## Cupriavidus necator metE 5-methyltetrahydropteroyltriglutamate--homocysteine methyltransferase

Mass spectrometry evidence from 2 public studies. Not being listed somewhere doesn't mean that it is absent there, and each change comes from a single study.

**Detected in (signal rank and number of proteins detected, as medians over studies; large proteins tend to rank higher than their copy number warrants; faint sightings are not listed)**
cultured cells; #18 of 3100 (2 studies, 8 to 29)

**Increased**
dilution rate 0.25 per h vs 0.05 per h, both fructose-limited — Cupriavidus necator H16 cells from substrate-limited chemostats — 2.9-fold (n=4)
dilution rate 0.25 per h vs 0.05 per h, both formate-limited — Cupriavidus necator H16 cells from substrate-limited chemostats — 5.8-fold (n=4)